Compounds identified in dissolved organic matter from coastal surface seawater at the Scripps Pier, California

Dissolved organic matter was collected by filtering a large volume of surface seawater at the Scripps Institution of Oceanography pier in La Jolla, California, then acidified and extracted before untargeted liquid chromatography–tandem mass spectrometry. Marine dissolved organic matter is a highly complex mixture of molecules released by phytoplankton, bacteria and other organisms, with inputs from land and human activity. Compounds were named by matching their fragment spectra against reference libraries, so only a small fraction of the mixture receives a name.

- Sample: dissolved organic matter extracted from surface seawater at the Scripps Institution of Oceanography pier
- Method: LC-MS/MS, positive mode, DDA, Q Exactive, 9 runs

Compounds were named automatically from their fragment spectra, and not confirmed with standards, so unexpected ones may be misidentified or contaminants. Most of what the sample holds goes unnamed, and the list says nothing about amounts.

Dihydroactinidiolide: seen in 4 of 9 runs; Kainic acid: seen in 4 of 9 runs; Domoic acid: seen in 3 of 9 runs; Loliolide: seen in 3 of 9 runs.

Domoic acid and kainic acid are related neurotoxic amino acids: domoic acid is made by diatoms of the genus Pseudo-nitzschia, which bloom off southern California, and kainic acid comes from red algae. Loliolide and dihydroactinidiolide are breakdown products of carotenoids and are common in algal-derived organic matter. The run counts come from repeat injections of a single water sample, not from independent samples.